# Polar small molecules in human spot urine (HILIC LC-MS, negative mode)

Mid-stream morning spot urine from adult volunteers was snap-frozen immediately, with no preservative and no freeze-thaw. It was profiled by untargeted hydrophilic-interaction (HILIC) LC-MS in negative mode. This method retains very polar compounds such as sugar acids, polyols and small organic acids.

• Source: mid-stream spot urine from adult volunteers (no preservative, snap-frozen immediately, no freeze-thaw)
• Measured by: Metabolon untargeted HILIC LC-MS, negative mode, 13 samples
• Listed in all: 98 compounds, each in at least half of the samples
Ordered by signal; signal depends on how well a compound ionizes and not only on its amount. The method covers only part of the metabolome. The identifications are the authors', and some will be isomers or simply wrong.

Rank	Name	Seen in
1	Erythronic acid (tentative)	13/13
2	Gluconic acid	13/13
3	Arabonic acid or Xylonic acid	13/13
4	Quinic acid	13/13
5	Gulonic acid (tentative)	13/13
6	Threonic acid	13/13
7	3-Hydroxy-3-methylglutaric acid	13/13
8	Ribonic acid	13/13
9	Ribulonic acid or Xylulonic acid (tentative)	13/13
10	Citraconic acid or Glutaconic acid	13/13
11	2-Oxoglutaric acid	13/13
12	Mannitol or Sorbitol	13/13
13	5-Acetylamino-6-formylamino-3-methyluracil	13/13
14	2-Isopropylmalic acid	13/13
15	Ethylmalonic acid	13/13
16	Glucuronic acid	13/13
17	Isocitric lactone	13/13
18	5-Acetylamino-6-amino-3-methyluracil	13/13
19	2-Keto-3-deoxygluconic acid	13/13
20	Galactonic acid	13/13
21	Erythritol	13/13
22	Maleic acid	13/13
23	Succinic acid	13/13
24	Methylsuccinic acid	13/13
25	Caffeic acid sulfate	13/13
26	Arabitol or Xylitol	13/13
27	Malonic acid	13/13
28	Orotic acid	13/13
29	Orotidine	13/13
30	Methylmalonic acid	13/13
31	2,3-Dihydroxyisovaleric acid	13/13
32	3-Hydroxyphenylacetic acid	13/13
33	Lactic acid	13/13
34	Allantoin	13/13
35	Salicylic acid	13/13
36	Sedoheptulose	13/13
37	2-Hydroxybutyric acid or 2-Hydroxyisobutyric acid	13/13
38	Glucose	13/13
39	2-Hydroxyphenylacetic acid	13/13
40	3-Methylglutaconic acid	13/13
41	3-Hydroxyisobutyric acid	13/13
42	scyllo-Inositol	13/13
43	S-Sulfocysteine	13/13
44	3-Methyladipic acid	13/13
45	Phenylacetylglutamic acid	13/13
46	myo-Inositol	13/13
47	2-Hydroxyisovaleric acid	13/13
48	N-Methyltaurine	13/13
49	3-Methylglutaric acid or 2-Methylglutaric acid	13/13
50	Suberic acid	13/13
51	3-Hydroxy-2-ethylpropionic acid	13/13
52	Glyceric acid	13/13
53	Arabinose	13/13
54	Sucrose	13/13
55	Mandelic acid	13/13
56	N-Acetylserine	13/13
57	Fructose	13/13
58	Xylose	13/13
59	2-Oxoadipic acid	13/13
60	Pimelic acid	13/13
61	N6-Acetyllysine	13/13
62	Guanidinosuccinic acid	13/13
63	3-Hydroxysebacic acid	13/13
64	Ribitol	13/13
65	2-Hydroxyadipic acid	13/13
66	Adipic acid	13/13
67	2-Aminoadipic acid	13/13
68	Lactose	13/13
69	Mesaconic acid	13/13
70	N-Carbamoylaspartic acid	13/13
71	Pyruvic acid	13/13
72	N2-Acetyllysine	13/13
73	Galacturonic acid	13/13
74	Tricarballylic acid	13/13
75	Fumaric acid	13/13
76	Glycerophosphoglycerol	13/13
77	Glucaric acid	13/13
78	4-Ureidobutyric acid	13/13
79	3-Hydroxybutyric acid	13/13
80	3'-Sialyllactose	13/13
81	3'-Sialyl-N-acetyllactosamine	13/13
82	3-Hydroxypropanoic acid	13/13
83	Glutaric acid	13/13
84	3-Hydroxy-2-methylbutyric acid	13/13
85	3-Methyl-2-oxobutanoic acid	13/13
86	Glycolic acid	13/13
87	5-(Galactosylhydroxy)lysine	13/13
88	N-Carbamoylalanine	13/13
89	Glycerophosphoethanolamine	13/13
90	6'-Sialyl-N-acetyllactosamine	13/13
91	Allantoic acid	13/13
92	Mannose	13/13
93	Imidazoleacetic acid	13/13
94	Dimethylmalonic acid	13/13
95	2,3-Dimethylsuccinic acid	13/13
96	chiro-Inositol	13/13
97	Dihydroorotic acid	13/13
98	Hypotaurine	11/13

Quinic acid, a plant-derived dietary compound, also ranks high, as do caffeine breakdown products such as 5-acetylamino-6-formylamino-3-methyluracil.